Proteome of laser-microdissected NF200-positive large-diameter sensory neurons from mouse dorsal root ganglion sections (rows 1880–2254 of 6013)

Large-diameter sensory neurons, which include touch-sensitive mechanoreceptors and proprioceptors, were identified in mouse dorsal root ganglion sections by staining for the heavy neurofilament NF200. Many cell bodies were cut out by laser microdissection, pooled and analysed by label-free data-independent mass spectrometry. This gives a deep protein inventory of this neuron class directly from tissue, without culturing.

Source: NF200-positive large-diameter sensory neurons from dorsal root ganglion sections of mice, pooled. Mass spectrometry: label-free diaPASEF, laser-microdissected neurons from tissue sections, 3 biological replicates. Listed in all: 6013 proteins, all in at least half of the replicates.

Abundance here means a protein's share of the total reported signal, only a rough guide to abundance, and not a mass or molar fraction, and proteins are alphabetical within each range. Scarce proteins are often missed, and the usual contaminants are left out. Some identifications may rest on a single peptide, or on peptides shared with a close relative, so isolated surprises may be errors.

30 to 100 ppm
2410002F23Rik; Aarsd1; Abca2; Abca3; Acad8; Acads; Acin1; Acsf2; Acsl3; Acsl4; Acsl5; Actr1b; Acyp1; Aga; Agpat1; Agpat4; Aip; Akr1a1; Aldh4a1; Alpl; Ampd2; Anp32e; Aox1; Ap3m1; Apool; Appl1; Arfgef1; Arfgef2; Arhgap1; Arl3.
Asap1; Atg4b; Atp1b3; Atp2c1; Atp6ap1; Babam1; Bckdha; Bphl; Brsk1; Bzw1; C1qtnf1; Cacnb3; Cadm1; Calb1; Calca; Calcb; Cald1; Capg; Caskin1; Ccar1; Ccdc124; Ccpg1; Cd2ap; Cdk5rap3; Cep170; Cers2; Cfdp1; Cherp; Clcn6; Cmc2.
Cnrip1; Cnst; Cobl; Cog1; Cog4; Col3a1; Copz1; Coq3; Coro1c; Coro2b; Cpd; Crk; Cse1l; Csk; Csnk1a1; Cstb; Ctnnb1; Ctnnd1; Cul2; Cul3; Cul4b; Cyb5d2; Cyfip1; Czib; Dbt; Dda1; Ddx46; Denr; Derl1; Dhx57.
Dmtn; Dnajb1; Dnajb14; Dnajb4; Dnajc10; Dnajc6; Dnm2; Dok4; Dpm1; Dpp3; Dpp8; Dpt; Dtna; Dzank1; Echdc1; Ecpas; Eepd1; Eftud2; Eif5b; Emc3; Emc7; Ergic3; Erp29; Etnk1; Exoc1; Exoc2; Exoc4; Fads2; Fam20b; Fam241b.
Fam3c; Fbxo22; Fnta; Fry; Fsd1; Fsd1l; Fyttd1; Gak; Gan; Gar1; Gcdh; Gda; Gga3; Git1; Gmpr; Gna11; Gnai1; Gnai3; Golim4; Golm2; Gopc; Gpx4; Grhpr; Gstk1; Gys1; Hdhd2; Hectd3; Herc1; Hibch; Hip1.
Hm13; Hmgb3; Hnrnpul1; Idi1; Igtp; Ilf2; Ilk; Ilvbl; Ina; Ist1; Isyna1; Itgb3; Itih5; Itm2b; Itpa; Kcnb2; Kiaa0319; Kpna4; Lancl3; Lonp1; Lpcat4; Lpin1; Lyrm4; Macf1; Macrod1; Map1s; Map6; Mb; Mccc1; Mdp1.
Mea1; Mecp2; Mff; Micu3; Mmut; Mob1b/Mob1a; Mob4; Mrpl13; Mrpl24; Mrpl28; Mrpl37; Mrpl39; Mrpl43; Mrpl53; Mrps27; Mrps28; Mrps35; Msi2; Msra; Mtap; Mthfd2; Mtx3; Myo1c; Naa10; Naa35; Nae1; Naga; Nbas; Ncbp1; Nckap1.
Ndufb1; Ndufs5; Nedd4l; Nfic; Ngfr; Nnt; Nolc1; Nptx1; Nptxr; Ntrk1; Nucb2; Nudt4; Numb; Nup98; Osbpl10; Osbpl8; Osbpl9; Otud4; Oxsr1; Pacs1; Paip1; Parp1; Pdcd6; Pdlim1; Pex14; Pex19; Pfkfb2; Pgam5; Pi4k2a; Picalm.
Pip4k2b; Pitpnc1; Plod3; Plpbp; Plscr3; Pmpcb; Pnkd; Pnpla6; Pnpo; Polr2a; Ppm1g; Ppm1h; Ppp1r12a; Ppp4c; Prkaa1; Prkaca; Prkar1b; Prkce; Prrc2b; Prxl2a; Psmd8; Psme3; Psph; Ptbp3; Ptcd3; Ptgr3; Ptpn1; Ptpn23; Pygm; Q8C3W1 (Uncharacterized protein C1orf198 homolog).
Rab10; Rab24; Rab3gap2; Rabep1; Rabl6; Rala; Ranbp1; Ranbp3; Rcc2; Rcn2; Rhot1; Ric8a; Rnf214; Rogdi; Rpl22; Rpl22l1; Rufy2; Rundc3a; Ruvbl1; Saa3; Sbds; Scamp3; Scyl1; Sdcbp; Sdf4; Selenoo; Sephs1; Serpina3k; Sgcd; Sgtb.
Sipa1l3; Skic8; Slc30a9; Slc3a2; Slc9a6; Slirp; Sltm; Smap2; Smpx; Snapin; Snx1; Sorbs1; Sparc; Spcs3; Sptbn2; Srp14; Srp54; Srp72; Srpk2; Srpra; Srrm1; Srrt; Stmn3; Stx12; Stx18; Stx1b; Sumo1; Syne1; Syp; Tamm41.
Tars2; Tbcc; Tcerg1; Tdrd3; Tfam; Tfrc; Them4; Tiprl; Tmed2; Tmem205; Tmem245; Tmem43; Tmem65; Tmod2; Tnks1bp1; Tns3; Tomm40; Top3b; Trappc8; Triqk; Ttc3; Ttc38; Ttc5; Tubb6; Ubac2; Ube2l3; Ube3c; Ubr4; Ubxn6; Uchl5.
Ufm1; Uqcr10; Urod; Vbp1; Vps25; Vps26c; Vps28; Vps45; Vwa8; Washc2; Wasl; Wdr77; Wwox; Zmpste24; Zranb2.